Sus scrofa Gne, Bifunctional UDP-N-acetylglucosamine 2-epimerase/N-acetylmannosamine kinase isoform X1

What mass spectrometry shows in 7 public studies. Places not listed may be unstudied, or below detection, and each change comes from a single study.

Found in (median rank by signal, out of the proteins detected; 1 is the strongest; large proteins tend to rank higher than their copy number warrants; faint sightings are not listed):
• pituitary gland; no. 460 of 6400 (1 study)
• pancreas; no. 840 of 6500 (2 studies, 750 to 930)
• liver; no. 820 of 5600 (1 study)
• distal colon; no. 670 of 3200 (1 study)
• stomach fundus; no. 880 of 2400 (1 study)
• proximal colon; no. 1300 of 3500 (1 study)
• ileum; no. 1300 of 3300 (1 study)
• jejunum; no. 1400 of 3500 (1 study)
• cecum; no. 1500 of 3500 (1 study)
• duodenum; no. 2100 of 3500 (1 study)
• anterior pituitary cells; no. 3500 of 6400 (1 study)
• pancreatic ductal organoids; no. 4400 of 8300 (1 study)